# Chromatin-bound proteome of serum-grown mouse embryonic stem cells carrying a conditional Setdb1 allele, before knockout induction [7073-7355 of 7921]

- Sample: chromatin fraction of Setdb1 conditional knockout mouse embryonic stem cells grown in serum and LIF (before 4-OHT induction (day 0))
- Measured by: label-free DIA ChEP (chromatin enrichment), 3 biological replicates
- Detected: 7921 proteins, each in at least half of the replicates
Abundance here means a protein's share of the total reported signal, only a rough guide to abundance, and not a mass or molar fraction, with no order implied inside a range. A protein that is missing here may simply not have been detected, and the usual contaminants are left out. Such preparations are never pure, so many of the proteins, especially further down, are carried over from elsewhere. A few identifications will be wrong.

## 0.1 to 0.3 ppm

| gene | accession | protein name | known location |
| --- | --- | --- | --- |
| 5031439G07Rik | B1APX2 | RIKEN cDNA 5031439G07 gene |  |
| Abcd4 | O89016 | Lysosomal cobalamin transporter ABCD4 | endoplasmic reticulum and lysosome |
| Abhd5 | Q9DBL9 | 1-acylglycerol-3-phosphate O-acyltransferase ABHD5 | cytoplasm and lipid droplet |
| Acox3 | Q9EPL9 | Peroxisomal acyl-coenzyme A oxidase 3 | peroxisome |
| Actn3 | O88990 | Alpha-actinin-3 |  |
| Adam10 | O35598 | Disintegrin and metalloproteinase domain-containing protein 10 | cell membrane and Golgi |
| Akap11 | E9Q777 | A kinase (PRKA) anchor protein 11 |  |
| Akna | Q80VW7 | Microtubule organization protein AKNA | cytoplasm and cytoskeleton |
| Akt1s1 | Q9D1F4 | Proline-rich AKT1 substrate 1 | cytoplasm and cytosol |
| Alg8 | Q6P8H8 | Dolichyl pyrophosphate Glc1Man9GlcNAc2 alpha-1,3-glucosyltransferase | endoplasmic reticulum |
| Alg9 | Q8VDI9 | Alpha-1,2-mannosyltransferase ALG9 | endoplasmic reticulum |
| Als2cl | A0A0R4J1X4 | ALS2 C-terminal like |  |
| Amph | Q7TQF7 | Amphiphysin | cytoplasmic vesicle and secretory vesicle |
| Anapc16 | Q9CPV2 | Anaphase-promoting complex subunit 16 | cytoplasm and nucleus |
| Ankrd49 | Q8VE42 | Ankyrin repeat domain-containing protein 49 | nucleus |
| Ap5b1 | Q3TAP4 | AP-5 complex subunit beta-1 |  |
| Apeh | Q8R146 | Acylamino-acid-releasing enzyme | cytoplasm |
| Arhgap18 | Q8K0Q5 | Rho GTPase-activating protein 18 | cytoplasm |
| Arhgap8 | Q9CXP4 | Rho GTPase-activating protein 8 |  |
| Arl2bp | Q9D385 | ADP-ribosylation factor-like protein 2-binding protein | cytoplasm and mitochondrion |
| Armcx1 | Q9CX83 | Armadillo repeat-containing X-linked protein 1 | mitochondrion |
| Armcx3 | Q8BHS6 | Armadillo repeat-containing X-linked protein 3 | mitochondrion and cytoplasm |
| Asah1 | Q9WV54 | Acid ceramidase | lysosome and secreted |
| Atat1 | Q8K341 | Alpha-tubulin N-acetyltransferase 1 | cytoplasm and membrane |
| Atf6 | F6VAN0 | Cyclic AMP-dependent transcription factor ATF-6 alpha | endoplasmic reticulum and Golgi |
| Atxn1l | P0C7T6 | Ataxin-1-like | nucleus and cell projection |
| B3gnt7 | Q8K0J2 | UDP-GlcNAc:betaGal beta-1,3-N-acetylglucosaminyltransferase 7 | Golgi |
| B4galt1 | P15535 | Beta-1,4-galactosyltransferase 1 | Golgi and cell membrane |
| Bckdk | O55028 | Branched-chain alpha-ketoacid dehydrogenase kinase | mitochondrion |
| Bcl2l1 | Q64373 | Bcl-2-like protein 1 | mitochondrion and nucleus |
| Bora | Q8BS90 | Protein aurora borealis |  |
| Brsk1 | Q5RJI5 | Serine/threonine-protein kinase BRSK1 | cytoplasm and nucleus |
| Btbd2 | E9PY28 | BTB (POZ) domain containing 2 |  |
| Btbd3 | P58545 | BTB/POZ domain-containing protein 3 | cytoplasm and cytosol |
| C9orf72 | Q6DFW0 | Guanine nucleotide exchange factor C9orf72 homolog | nucleus and cytoplasm |
| Camk1 | Q91YS8 | Calcium/calmodulin-dependent protein kinase type 1 | cytoplasm and nucleus |
| Camlg | P49070 | Guided entry of tail-anchored proteins factor CAMLG | endoplasmic reticulum |
| Camsap2 | Q8C1B1 | Calmodulin-regulated spectrin-associated protein 2 | cytoplasm and cytoskeleton |
| Carmil2 | S0DHL8 | Capping protein regulator and myosin 1 linker 2 |  |
| Cask | O70589 | Peripheral plasma membrane protein CASK | nucleus and cytoplasm |
| Ccdc92 | Q8VDN4 | Coiled-coil domain-containing protein 92 | cytoplasm and cytoskeleton |
| Cd81 | P35762 | CD81 antigen | cell membrane and basolateral cell membrane |
| Cd9 | P40240 | CD9 antigen | cell membrane and membrane |
| Cdc25a | P48964 | M-phase inducer phosphatase 1 |  |
| Cdk19 | Q8BWD8 | Cyclin-dependent kinase 19 | cytoplasm and perinuclear region |
| Cep89 | Q9CZX2 | Centrosomal protein of 89 kDa | cytoplasm and cytosol |
| Cfap45 | Q9D9U9 | Cilia- and flagella-associated protein 45 | cytoplasm and cytoskeleton |
| Cipc | Q8R0W1 | CLOCK-interacting pacemaker | nucleus and cytoplasm |
| Cnep1r1 | Q3UJ81 | Nuclear envelope phosphatase-regulatory subunit 1 | nucleus and cytoplasm |
| Cnnm4 | Q69ZF7 | Metal transporter CNNM4 | cell membrane |
| Col6a3 | E9PWQ3 | Collagen, type VI, alpha 3 |  |
| Commd6 | Q3V4B5 | COMM domain-containing protein 6 | nucleus and cytoplasm |
| Commd9 | Q8K2Q0 | COMM domain-containing protein 9 | nucleus and cytoplasmic vesicle |
| Coprs | Q9CQ13 | Coordinator of PRMT5 and differentiation stimulator | nucleus |
| Coro2a | Q8C0P5 | Coronin-2A |  |
| Cox6b1 | P56391 | Cytochrome c oxidase subunit 6B1 | mitochondrion |
| Cpne8 | Q9DC53 | Copine-8 |  |
| Crtc1 | Q68ED7 | CREB-regulated transcription coactivator 1 | cytoplasm and nucleus |
| Csnk1g3 | Q8C4X2 | Casein kinase I isoform gamma-3 | cytoplasm |
| Dgat1 | Q9Z2A7 | Diacylglycerol O-acyltransferase 1 | endoplasmic reticulum |
| Dguok | Q9QX60 | Deoxyguanosine kinase, mitochondrial | mitochondrion and cytoplasm |
| Dhdh | Q9DBB8 | Trans-1,2-dihydrobenzene-1,2-diol dehydrogenase |  |
| Dhrsx | Q8VBZ0 | Polyprenol dehydrogenase | lipid droplet and secreted |
| Dmac2l | Q9CRA7 | ATP synthase subunit s, mitochondrial | mitochondrion |
| Dmrtc1b | A2AI93 | DMRT-like family C1b |  |
| Dnaja4 | Q9JMC3 | DnaJ homolog subfamily A member 4 | membrane |
| Dnajb3 | O35723 | DnaJ homolog subfamily B member 3 |  |
| Dtwd1 | Q9D8U7 | tRNA-uridine aminocarboxypropyltransferase 1 | nucleus |
| Dusp16 | Q6PCP3 | protein-serine/threonine phosphatase |  |
| Dusp23 | Q6NT99 | Dual specificity protein phosphatase 23 | cytoplasm and cytosol |
| Dusp6 | Q9DBB1 | Dual specificity protein phosphatase 6 | cytoplasm |
| Eeig1 | Q78T81 | Early estrogen-induced gene 1 protein | nucleus and cytoplasm |
| Efr3a | A0A1D5RLL3 | EFR3 homolog A |  |
| Elmo3 | Q8BYZ7 | Engulfment and cell motility protein 3 | cytoplasm |
| Elp6 | Q8BK75 | Elongator complex protein 6 | cytoplasm and nucleus |
| Emc4 | Q9CZX9 | ER membrane protein complex subunit 4 | endoplasmic reticulum |
| Endog | O08600 | Endonuclease G, mitochondrial | mitochondrion |
| Enpp3 | Q6DYE8 | Ectonucleotide pyrophosphatase/phosphodiesterase family member 3 | cell membrane and apical cell membrane |
| Ercc8 | Q8CFD5 | DNA excision repair protein ERCC-8 | nucleus and chromosome |
| Ets2 | P15037 | Protein C-ets-2 | nucleus |
| Etv5 | Q8BJR1 | Ets variant 5 |  |
| Fam199x | Q8K2D0 | Protein FAM199X |  |
| Fastk | Q9JIX9 | Fas-activated serine/threonine kinase | mitochondrion |
| Fbxo45 | Q8K3B1 | F-box/SPRY domain-containing protein 1 | secreted and postsynaptic cell membrane |
| Fbxo46 | Q8BG80 | F-box only protein 46 |  |
| Fcho1 | Q8K285 | F-BAR domain only protein 1 | membrane and clathrin-coated pit |
| Fem1c | Q8CEF1 | Protein fem-1 homolog C |  |
| Fgfr1op2 | Q9CRA9 | FGFR1 oncogene partner 2 homolog | cytoplasm |
| Fitm2 | P59266 | Acyl-coenzyme A diphosphatase FITM2 | endoplasmic reticulum |
| Fkbp2 | P45878 | Peptidyl-prolyl cis-trans isomerase FKBP2 | endoplasmic reticulum |
| Fkbp6 | Q91XW8 | Inactive peptidyl-prolyl cis-trans isomerase FKBP6 | cytoplasm and cytosol |
| Fmn2 | Q9JL04 | Formin-2 | cytoplasm and cytoskeleton |
| Fnip1 | Q68FD7 | Folliculin-interacting protein 1 | lysosome and cytoplasm |
| Frs2 | Q8C180 | Fibroblast growth factor receptor substrate 2 | membrane |
| Fryl | F8VQ05 | FRY like transcription coactivator |  |
| Fut11 | Q8BHC9 | GDP-fucose protein O-fucosyltransferase 4 | endoplasmic reticulum |
| Gata4 | Q08369 | Transcription factor GATA-4 | nucleus |
| Gdap2 | Q9DBL2 | Ganglioside-induced differentiation-associated protein 2 |  |
| Gdpgp1 | Q3TLS3 | GDP-D-glucose phosphorylase 1 | cytoplasm |
| Gga1 | Q8R0H9 | ADP-ribosylation factor-binding protein GGA1 | Golgi and endosome membrane |
| Ggps1 | Q9WTN0 | Geranylgeranyl pyrophosphate synthase | cytoplasm and perinuclear region |
| Gid4 | Q9CPY6 | Glucose-induced degradation protein 4 homolog |  |
| Gng12 | Q9DAS9 | Guanine nucleotide-binding protein G(I)/G(S)/G(O) subunit gamma-12 | cell membrane |
| Golt1b | Q9CR60 | Vesicle transport protein GOT1B | Golgi |
| Gprasp2 | Q8BUY8 | G-protein coupled receptor-associated sorting protein 2 |  |
| Gramd1a | Q8VEF1 | Protein Aster-A | endoplasmic reticulum and cell membrane |
| Gstcd | Q5RL51 | Glutathione S-transferase C-terminal domain-containing protein | cytoplasm |
| Gsx1 | P31315 | GS homeobox 1 | nucleus |
| Gtf2ird2 | Q99NI3 | General transcription factor II-I repeat domain-containing protein 2 | nucleus |
| Gtpbp3 | Q923K4 | 5-taurinomethyluridine-[tRNA] synthase subunit GTPB3, mitochondrial | mitochondrion |
| Gtpbp8 | Q9CY28 | GTP-binding protein 8 |  |
| H6pd | Q8CFX1 | GDH/6PGL endoplasmic bifunctional protein | endoplasmic reticulum |
| Hhex | P43120 | Hematopoietically-expressed homeobox protein Hhex | nucleus and nuclear body |
| Hint3 | Q9CPS6 | Adenosine 5'-monophosphoramidase HINT3 | cytoplasm and nucleus |
| Hps3 | Q91VB4 | BLOC-2 complex member HPS3 | cytoplasm and cytosol |
| Hs3st4 | D3YVV6 | Sulfotransferase |  |
| Htra1 | Q9R118 | Serine protease HTRA1 | cell membrane and secreted |
| Hunk | O88866 | Hormonally up-regulated neu tumor-associated kinase |  |
| Hykk | Q5U5V2 | Hydroxylysine kinase | cytoplasm |
| Id1 | P20067 | DNA-binding protein inhibitor ID-1 | cytoplasm and nucleus |
| Inpp4a | D3YUL8 | phosphatidylinositol-3,4-bisphosphate 4-phosphatase |  |
| Inpp5a | Q7TNC9 | Inositol polyphosphate-5-phosphatase A | cell membrane and cell projection |
| Intu | Q059U7 | Protein inturned | cytoplasm and cell surface |
| Ippk | Q6P1C1 | Inositol-pentakisphosphate 2-kinase | cytoplasm and nucleus |
| Isca1 | Q9D924 | Iron-sulfur cluster assembly 1 homolog, mitochondrial | mitochondrion |
| Itpka | Q8R071 | Inositol-trisphosphate 3-kinase A | cytoplasm and cytoskeleton |
| Itpkb | B2RXC2 | Kinase |  |
| Kank4 | Q6P9J5 | KN motif and ankyrin repeat domain-containing protein 4 | cytoplasm |
| Kiaa1328 | Q6NZK5 | Protein hinderin |  |
| Klf6 | O08584 | Krueppel-like factor 6 | nucleus |
| Klhl8 | P59280 | Kelch-like protein 8 |  |
| Krba1 | A0A140T8R3 | KRAB-A domain containing 1 |  |
| Lamb3 | Q61087 | Laminin subunit beta-3 | secreted and extracellular space |
| Larp1b | F6U5V1 | La ribonucleoprotein 1B |  |
| Lclat1 | Q3UN02 | Lysocardiolipin acyltransferase 1 | endoplasmic reticulum |
| Ldlr | P35951 | Low-density lipoprotein receptor | cell membrane and membrane |
| Limd1 | Q9QXD8 | LIM domain-containing protein 1 | cytoplasm and nucleus |
| Lnx2 | Q91XL2 | Ligand of Numb protein X 2 |  |
| Lrch3 | Q8BVU0 | DISP complex protein LRCH3 | cytoplasm |
| Lrp2 | A2ARV4 | Low-density lipoprotein receptor-related protein 2 | apical cell membrane and endosome lumen |
| Lrrc20 | Q8CI70 | Leucine-rich repeat-containing protein 20 |  |
| Lrrc49 | Q91YK0 | Leucine-rich repeat-containing protein 49 | cytoplasm and cytoskeleton |
| Lrsam1 | Q80ZI6 | E3 ubiquitin-protein ligase LRSAM1 | cytoplasm |
| Lsm1 | Q8VC85 | U6 snRNA-associated Sm-like protein LSm1 | cytoplasm and p-body |
| Macir | Q8VEB3 | Macrophage immunometabolism regulator | cytoplasm and cell projection |
| Map2 | P20357 | Microtubule-associated protein 2 | cytoplasm and cytoskeleton |
| Map4k2 | Q61161 | Mitogen-activated protein kinase kinase kinase kinase 2 | cytoplasm and basolateral cell membrane |
| Mapk12 | O08911 | Mitogen-activated protein kinase 12 | cytoplasm and nucleus |
| Marcks | P26645 | Myristoylated alanine-rich C-kinase substrate | cell membrane and cytoplasm |
| Maskbp3 | F6RUI8 | Multiple ankyrin repeats single KH domain binding protein 3 |  |
| Mast4 | Q811L6 | Microtubule-associated serine/threonine-protein kinase 4 | cytoplasm |
| Mboat2 | Q8R3I2 | Membrane-bound glycerophospholipid O-acyltransferase 2 | endoplasmic reticulum |
| Mbtps1 | Q9WTZ2 | Membrane-bound transcription factor site-1 protease | endoplasmic reticulum and Golgi |
| Mcf2l | Q64096 | Guanine nucleotide exchange factor DBS | cytoplasm and cell membrane |
| Meis1 | Q60954 | Homeobox protein Meis1 | nucleus |
| Mest | Q07646 | Mesoderm-specific transcript protein | endoplasmic reticulum |
| Mettl17 | Q3U2U7 | Ribosome assembly protein METTL17, mitochondrial | mitochondrion |
| Mettl21A | Q9CQL0 | Protein N-lysine methyltransferase METTL21A | cytoplasm |
| Mex3c | Q05A36 | RNA-binding E3 ubiquitin-protein ligase MEX3C | nucleus and cytoplasm |
| Mob3a | Q8BSU7 | MOB kinase activator 3A |  |
| Mob3b | Q8VE04 | MOB kinase activator 3B |  |
| Mrm2 | Q9CPY0 | rRNA methyltransferase 2, mitochondrial | mitochondrion |
| Mrpl35 | Q9CQL6 | Large ribosomal subunit protein bL35m | mitochondrion |
| Mrpl49 | Q9CQ40 | Large ribosomal subunit protein mL49 | mitochondrion |
| Mrrf | Q9D6S7 | Ribosome-recycling factor, mitochondrial | mitochondrion |
| Mtg2 | A2AFK4 | Mitochondrial ribosome associated GTPase 2 |  |
| Mtif3 | Q9CZD5 | Translation initiation factor IF-3, mitochondrial | mitochondrion |
| Mtmr1 | Q9Z2C4 | Phosphatidylinositol-3-phosphate phosphatase MTMR1 | cell membrane and cytoplasm |
| Mzt2 | Q9CQ25 | Mitotic-spindle organizing protein 2 | cytoplasm and cytoskeleton |
| Naa20 | P61600 | N-alpha-acetyltransferase 20 | cytoplasm and nucleus |
| Ndufb4 | Q9CQC7 | NADH dehydrogenase [ubiquinone] 1 beta subcomplex subunit 4 | mitochondrion |
| Nfatc3 | Q3UZ64 | Nuclear factor of activated T-cells c3 isoform IB-deltaXa |  |
| Nme6 | O88425 | Nucleoside diphosphate kinase 6 |  |
| Ntaq1 | Q80WB5 | Protein N-terminal glutamine amidohydrolase | cytoplasm and cytosol |
| Nudt19 | P11930 | Acyl-coenzyme A diphosphatase NUDT19 | peroxisome |
| Ociad1 | Q9CRD0 | OCIA domain-containing protein 1 | endosome |
| Paat | Q9D2Q3 | ATPase PAAT | cytoplasm and mitochondrion |
| Pabir1 | Q9DB52 | P2R1A-PPP2R2A-interacting phosphatase regulator 1 | nucleus and cytoplasm |
| Pcnx3 | Q8VI59 | Pecanex-like protein 3 | membrane |
| Pdzd4 | Q9QY39 | PDZ domain-containing protein 4 | cytoplasm and cell cortex |
| Pecam1 | Q08481 | Platelet endothelial cell adhesion molecule | cell membrane and membrane raft |
| Pex16 | Q91XC9 | Peroxisomal membrane protein PEX16 | peroxisome |
| Pld3 | O35405 | 5'-3' exonuclease PLD3 | endoplasmic reticulum and lysosome |
| Plekhg3 | Q4VAC9 | Pleckstrin homology domain-containing family G member 3 | cytoplasm and cytoskeleton |
| Pnma8b | G3X9N3 | PNMA family member 8B |  |
| Pnpla2 | Q8BJ56 | Patatin-like phospholipase domain-containing protein 2 | lipid droplet and cell membrane |
| Pou2f2 | Q00196 | POU domain, class 2, transcription factor 2 | cytoplasm and nucleus |
| Ppp1r15b | Q8BFW3 | Protein phosphatase 1 regulatory subunit 15B |  |
| Pramel12 | Q8CE24 | 4732496O08Rik protein |  |
| Proser3 | Q7TSA6 | Proline and serine-rich protein 3 | cytoplasm and cytoskeleton |
| Prrx2 | Q06348 | Paired mesoderm homeobox protein 2 | nucleus |
| Psmb8 | P28063 | Proteasome subunit beta type-8 | cytoplasm and nucleus |
| Ptgfrn | Q9WV91 | Prostaglandin F2 receptor negative regulator | endoplasmic reticulum and Golgi |
| Pycr1 | Q922W5 | Pyrroline-5-carboxylate reductase 1, mitochondrial | mitochondrion |
| Q9CRW3 | Q9CRW3 | UPF0538 protein C2orf76 homolog |  |
| Rab33b | O35963 | Ras-related protein Rab-33B | Golgi and preautophagosomal structure membrane |
| Rabgap1l | A6H6A9 | Rab GTPase-activating protein 1-like | early endosome and Golgi |
| Rad9b | Q6WBX7 | Cell cycle checkpoint control protein RAD9B |  |
| Radil | Q69Z89 | Ras-associating and dilute domain-containing protein |  |
| Rap2a | Q80ZJ1 | Ras-related protein Rap-2a | midbody and cell projection |
| Rapgef3 | Q8VCC8 | Rap guanine nucleotide exchange factor 3 | cytoplasm and membrane |
| Rbm44 | Q3V089 | RNA-binding protein 44 | cytoplasm |
| Rcn2 | Q8BP92 | Reticulocalbin-2 | endoplasmic reticulum |
| Rgn | Q64374 | Regucalcin | cytoplasm |
| Rims3 | Q80U57 | Regulating synaptic membrane exocytosis protein 3 | synapse |
| Rin1 | A0A2C9F2A2 | Ras and Rab interactor 1 |  |
| Rmnd5b | Q91YQ7 | E3 ubiquitin-protein transferase RMND5B | cytoplasm and cytosol |
| Rpp21 | Q8R040 | Ribonuclease P protein subunit p21 | nucleus and nucleolus |
| Rtkn | Q8C6B2 | Rhotekin |  |
| Rwdd2b | Q99M03 | RWD domain-containing protein 2B |  |
| Sav1 | Q8VEB2 | Protein salvador homolog 1 | nucleus and cytoplasm |
| Scrn1 | Q9CZC8 | Secernin-1 | cytoplasm |
| Scyl3 | Q9DBQ7 | Protein-associating with the carboxyl-terminal domain of ezrin | cytoplasm and Golgi |
| Senp8 | Q9D2Z4 | Sentrin-specific protease 8 |  |
| Setbp1 | Q9Z180 | SET-binding protein | nucleus |
| Sgk1 | Q9WVC6 | Serine/threonine-protein kinase Sgk1 | cytoplasm and nucleus |
| Sharpin | Q91WA6 | Sharpin | cytoplasm and cytosol |
| Sik2 | Q8CFH6 | Serine/threonine-protein kinase SIK2 | cytoplasm |
| Sipa1l1 | Q8C0T5 | Signal-induced proliferation-associated 1-like protein 1 | cytoplasm and cytoskeleton |
| Slc33a1 | Q99J27 | Acetyl-coenzyme A transporter 1 | endoplasmic reticulum |
| Slc39a10 | Q6P5F6 | Zinc transporter ZIP10 | cell membrane and apical cell membrane |
| Spata22 | Q5SV06 | Spermatogenesis-associated protein 22 | chromosome |
| Spopl | Q2M2N2 | Speckle-type POZ protein-like | nucleus |
| Spry2 | Q9QXV8 | Protein sprouty homolog 2 | cytoplasm and cytoskeleton |
| Spry4 | Q9WTP2 | Protein sprouty homolog 4 | cytoplasm and cell projection |
| Ss18l1 | Q8BW22 | Calcium-responsive transactivator | nucleus and chromosome |
| Stac2 | Q8R1B0 | SH3 and cysteine-rich domain-containing protein 2 | cytoplasm and cytosol |
| Strada | Q3UUJ4 | STE20-related kinase adapter protein alpha | nucleus and cytoplasm |
| Stx6 | Q9JKK1 | Syntaxin-6 | Golgi and recycling endosome membrane |
| Suco | Q8C341 | SUN domain-containing ossification factor | rough endoplasmic reticulum membrane |
| Tab2 | Q99K90 | TGF-beta-activated kinase 1 and MAP3K7-binding protein 2 | membrane and endosome membrane |
| Taf9b | Q6NZA9 | Transcription initiation factor TFIID subunit 9B | nucleus |
| Tapt1 | Q4VBD2 | Transmembrane anterior posterior transformation protein 1 | cytoplasm and cytoskeleton |
| Tceal8 | Q9CZY2 | Transcription elongation factor A protein-like 8 | nucleus |
| Tecpr1 | Q80VP0 | Tectonin beta-propeller repeat-containing protein 1 | cytoplasmic vesicle and autophagosome membrane |
| Tecpr2 | Q3UH45 | Tectonin beta-propeller repeat containing 2 |  |
| Tgfbr1 | Q64729 | TGF-beta receptor type-1 | cell membrane and cell junction |
| Tle6 | Q9WVB3 | Transducin-like enhancer protein 6 | cytoplasm and nucleus |
| Tlr2 | Q9QUN7 | Toll-like receptor 2 | cell membrane and cytoplasmic vesicle |
| Tm7sf3 | Q9CRG1 | Transmembrane 7 superfamily member 3 | cell membrane |
| Tmed2 | Q9R0Q3 | Transmembrane emp24 domain-containing protein 2 | cytoplasmic vesicle membrane and cytoplasmic vesicle |
| Tmem109 | Q3UBX0 | Voltage-gated monoatomic cation channel TMEM109 | nucleus and endoplasmic reticulum |
| Tmem238 | A9JSM3 | Transmembrane protein 238 | membrane |
| Tpgs1 | Q99MS8 | Tubulin polyglutamylase complex subunit 1 | cytoplasm and cytoskeleton |
| Tpm2 | P58774 | Tropomyosin beta chain | cytoplasm and cytoskeleton |
| Traf3ip2 | Q8N7N6 | E3 ubiquitin ligase TRAF3IP2 |  |
| Traf6 | P70196 | TNF receptor-associated factor 6 | cytoplasm and cell cortex |
| Trappc10 | Q3TLI0 | Trafficking protein particle complex subunit 10 | Golgi |
| Trim21 | Q3U7K7 | RING-type E3 ubiquitin transferase |  |
| Tro | Q6DIC6 | Tro protein |  |
| Tsen15 | Q8R3W5 | tRNA-splicing endonuclease subunit Sen15 | nucleus and nucleolus |
| Tspyl2 | Q7TQI8 | Testis-specific Y-encoded-like protein 2 | nucleus and cytoplasm |
| Ttc17 | E9PVB5 | Tetratricopeptide repeat protein 17 | cytoplasm and cell membrane |
| Ttc7b | E9Q6P5 | Tetratricopeptide repeat protein 7B | cytoplasm and cytosol |
| Tubgcp5 | Q8BKN5 | Gamma-tubulin complex component 5 | cytoplasm and cytoskeleton |
| Ubap1 | Q8BH48 | Ubiquitin-associated protein 1 | cytoplasm and cytosol |
| Ube2e3 | B2FDH0 | Ubiquitin-conjugating enzyme E2E 3 |  |
| Ube2j2 | Q6P073 | Ubiquitin-conjugating enzyme E2 J2 | endoplasmic reticulum |
| Unkl | Q5FWH2 | Putative E3 ubiquitin-protein ligase UNKL | cytoplasm and nucleus |
| Uqcc1 | Q9CWU6 | Ubiquinol-cytochrome c reductase complex assembly factor 1 | mitochondrion and cytoplasmic vesicle |
| Uqcrfs1 | Q9CR68 | Cytochrome b-c1 complex subunit Rieske, mitochondrial | mitochondrion |
| Usp12 | Q9D9M2 | Ubiquitin carboxyl-terminal hydrolase 12 | nucleus and cytoplasm |
| Usp43 | Q8BUM9 | Ubiquitin carboxyl-terminal hydrolase 43 |  |
| Vps13b | Q80TY5 | Intermembrane lipid transfer protein VPS13B | recycling endosome membrane and cytoplasmic vesicle |
| Wasf1 | Q8R5H6 | Actin-binding protein WASF1 | cytoplasm and cytoskeleton |
| Wasf3 | Q8VHI6 | Actin-binding protein WASF3 | cytoplasm and cytoskeleton |
| Wdr41 | Q3UDP0 | WD repeat-containing protein 41 | cytoplasm |
| Wipf2 | Q6PEV3 | WAS/WASL-interacting protein family member 2 | cytoplasm and cytoskeleton |
| Wwc1 | Q5SXA9 | Protein KIBRA | cytoplasm and perinuclear region |
| Wwp1 | Q8BZZ3 | NEDD4-like E3 ubiquitin-protein ligase WWP1 | cytoplasm and cell membrane |
| Zbed3 | Q9D0L1 | Zinc finger BED domain-containing protein 3 | cytoplasm and membrane |
| Zdhhc4 | Q9D6H5 | Palmitoyltransferase ZDHHC4 | endoplasmic reticulum and Golgi |
| Zfand5 | O88878 | AN1-type zinc finger protein 5 | cytoplasm |
| Zfp120 | Q8BZW4 | Zinc finger protein 120 | nucleus |
| Zfp449 | Q8CB76 | Zinc finger protein 449 |  |
| Zfp658 | Q5PPQ4 | Zinc finger protein 658 |  |
| Zfp709 | F6R4Z5 | Zinc finger protein 709 |  |
| Zfp947 | Q8BIQ6 | Predicted gene, EG210853 |  |
| Zfp959 | Q91VM8 | Zinc finger protein 959 |  |
| Znf18 | Q810A1 | Zinc finger protein 18 | nucleus |
| Znf367 | Q0VDT2 | Zinc finger protein 367 | nucleus |
| Znf770 | Q8BIQ8 | Zinc finger protein 770 | nucleus |
| Znrf2 | Q71FD5 | E3 ubiquitin-protein ligase ZNRF2 | endosome membrane and lysosome |